CFAP418 (Cilia- and flagella-associated protein 418) in Homo sapiens

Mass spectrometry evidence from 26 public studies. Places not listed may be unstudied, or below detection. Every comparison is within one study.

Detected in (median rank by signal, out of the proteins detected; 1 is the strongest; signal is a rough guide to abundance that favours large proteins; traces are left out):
  prostate cancer organoids | #2500 of 7100 (1 study)
  NCI-H660 cells | #2900 of 9500 (1 study)
  PC-3 cells | #4100 of 9000 (1 study)
  A549-hACE2 cells (Homo sapiens with Severe acute respiratory syndrome coronavirus 2) | #3800 of 6700 (1 study)
  A549-hACE2 cells | #3900 of 6700 (1 study)
  NCI-H2030 cells | #4300 of 7900 (1 study)
  GSC456 glioblastoma stem cells | #4300 of 7000 (1 study)
  differentiated neural progenitor cells | #4100 of 5900 (1 study)
  OV231 cells | #4700 of 7200 (1 study)
  HEK293T cells | #5000 of 8000 (2 studies, 3500 to 6400)
  cerebral organoids | #4900 of 7800 (1 study)
  OVCAR-3 cells | #4900 of 7300 (1 study)
  Ishikawa cells | #4800 of 6800 (1 study)
  LNCaP cells | #5700 of 8800 (1 study)
  embryoid bodies | #6100 of 9000 (1 study)
  lymphoma cell lines | #6200 of 9100 (1 study)
  HCT116 cells | #7100 of 11000 (1 study)
  MDA-MB-468 cells | #7500 of 11000 (1 study)

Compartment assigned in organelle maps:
  cytosol | HEK293 cells, A549 cells

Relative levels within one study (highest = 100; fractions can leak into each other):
  HCC1937 cells 100, BT-549 cells 57, MDA-MB-453 cells 51, SUM185PE cells 47, down to MDA-MB-231 cells 28

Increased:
  cultured human cells (FamC set) | Torin vs DMSO | 1.4-fold (n=4)
  embryoid bodies differentiated from human H9 embryonic stem cells vs human H9 embryonic stem cells | embryoid body differentiation vs undifferentiated stem cells | 1.4-fold (n=3)
  human GSC456 glioblastoma stem cells | YRDC knockdown vs control knockdown, both in high threonine medium | 1.4-fold (n=4)
  human induced pluripotent stem cells differentiated into keratinocytes in culture | day 17 of differentiation vs day 0 | 1.7-fold (n=5)
  human PC3 prostate cancer cells vs human RWPE-1 benign prostate epithelial cells | PC3 prostate cancer cells vs benign RWPE-1 cells, both in MEM | quantified only in PC3 (n=3)
  human ReNcell neural stem cells differentiated into neurons | day 8 vs day 0 of neuronal induction, 2D culture | 2.8-fold (n=2)
  human ReNcell neural stem cells differentiated into neurons | day 18 vs day 0 of neuronal induction, 2D culture | 2.1-fold (n=2)
  human ReNcell neural stem cells differentiated into neurons | day 3 vs day 0 of neuronal induction, 3D culture | 1.5-fold (n=2)
  human ReNcell neural stem cells differentiated into neurons | day 8 vs day 0 of neuronal induction, 3D culture | 1.7-fold (n=2)
  human ReNcell neural stem cells differentiated into neurons | day 18 vs day 0 of neuronal induction, 3D culture | 1.7-fold (n=2)
  human SH-SY5Y neuroblastoma cells | differentiation for 10 days vs undifferentiated, wild type | 1.8-fold (n=3)

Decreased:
  primary B cells isolated from human peripheral blood and cultured | EBV infection (2 days) vs uninfected | 1.5-fold (n=3)
  primary B cells isolated from human peripheral blood and cultured | EBV infection (4 days) vs uninfected | 1.9-fold (n=3)
  primary B cells isolated from human peripheral blood and cultured | EBV infection (7 days) vs uninfected | 2.2-fold (n=3)
  primary B cells isolated from human peripheral blood and cultured | EBV infection (14 days) vs uninfected | 3.1-fold (n=3)
  primary B cells isolated from human peripheral blood and cultured | EBV infection (28 days) vs uninfected | 4-fold (n=3)
  human HEK293T cells | MG132 vs DMSO in complete medium | 3.7-fold (n=4)
  human HEK293T cells | MG132 vs DMSO in cysteine-free medium | 3.5-fold (n=4)
  human K562 chronic myeloid leukemia cells and their imatinib-resistant derivative ImR | imatinib-resistant ImR vs parental K562, both drug-free | 1.7-fold (n=4)
  human MDA-MB-231 triple-negative breast cancer cells | cisplatin-resistant vs cisplatin-sensitive | 1.7-fold (n=3)

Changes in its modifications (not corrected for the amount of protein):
  S96 phosphorylation (Q96NL8): washed blood platelets from healthy adult volunteers | CRP-XL (10 µg/ml, 5 min) vs resting | 3.3-fold higher (n=5)
  T18 phosphorylation (Q96NL8): human DLD-1 cells | 10% serum (10 min) vs untreated | 2.1-fold lower (n=4)